== At1g18060 (Uncharacterized protein) in Arabidopsis thaliana [AT1G18060] ==

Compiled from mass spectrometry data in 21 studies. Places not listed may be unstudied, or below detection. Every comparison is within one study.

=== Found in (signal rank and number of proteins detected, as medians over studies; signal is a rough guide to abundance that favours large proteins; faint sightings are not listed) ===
  rosette [no. 1000 of 4600 (2 studies, 770 to 1200)]
  shoot [no. 1800 of 6000 (3 studies, 1800 to 2400)]
  whole plant [no. 1900 of 4500 (2 studies, 1800 to 1900)]
  seedling [no. 2000 of 4500 (6 studies, 1500 to 3200)]
  seedling (Arabidopsis thaliana with Actinacidiphila cocklensis) [no. 1500 of 2400 (1 study)]
  seedling (Arabidopsis thaliana with Actinacidiphila bryophytorum) [no. 1600 of 2400 (1 study)]
  leaf epidermis (Arabidopsis thaliana with Fusarium graminearum) [no. 2400 of 3600 (1 study)]
  leaf [no. 2500 of 3700 (3 studies, 2000 to 2500)]

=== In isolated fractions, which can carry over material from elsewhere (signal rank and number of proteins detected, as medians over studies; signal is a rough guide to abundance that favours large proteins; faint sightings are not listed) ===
  shoot, thylakoids [no. 450 of 2600 (1 study)]

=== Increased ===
  24 h white light vs 0 h (etiolated) [whole seedlings of Arabidopsis thaliana Col-0 grown 3 days in the dark]: 5.2x (n=3)
  48 h white light vs 0 h (etiolated) [whole seedlings of Arabidopsis thaliana Col-0 grown 3 days in the dark]: 10x (n=3)
  72 h white light vs 0 h (etiolated) [whole seedlings of Arabidopsis thaliana Col-0 grown 3 days in the dark]: 14x (n=3)
  96 h white light vs 0 h (etiolated) [whole seedlings of Arabidopsis thaliana Col-0 grown 3 days in the dark]: 14x (n=3)

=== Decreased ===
  ciaf1-1 mutant vs wild type Col-0 [leaves of mature rosette of Arabidopsis thaliana]: 1.3x (n=2)
  pNHP1 line vs wild type [leaves of 28-day-old Arabidopsis thaliana plants]: 1.6x (n=3)
  pNHP2 line vs wild type [leaves of 28-day-old Arabidopsis thaliana plants]: 1.5x (n=3)
  gnat7 knockout vs wild type [rosette leaves of 7-week-old Arabidopsis thaliana Col-0 plants grown in short days]: 1.7x (n=4)
  gun1-101 clpc1 double mutant (20 days) vs wild type (11 days) [seedlings of Arabidopsis thaliana Col-0]: 2.6x (n=3)

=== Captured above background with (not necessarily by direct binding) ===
  SWP73B-YFP pull-down vs YFP-only control [anti-GFP pull-downs from three-week-old Arabidopsis thaliana plants]: 4x (n=6)